## p53 apoptosis effector related to PMP-22 (Perp), Mus musculus

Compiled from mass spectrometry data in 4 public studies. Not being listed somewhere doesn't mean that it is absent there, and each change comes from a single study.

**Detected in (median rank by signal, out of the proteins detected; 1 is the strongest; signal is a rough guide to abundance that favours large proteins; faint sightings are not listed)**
  saliva [#1600 of 2700 (1 study)]
  heart [#3400 of 5500 (1 study)]
  intestine [#4700 of 8000 (1 study)]
  intestinal epithelial cells [#4600 of 7300 (1 study)]

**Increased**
  cultured mouse keratinocytes co-cultured with dermal fibroblasts | Foxn1 overexpression vs GFP control, both in normoxia | 1.5-fold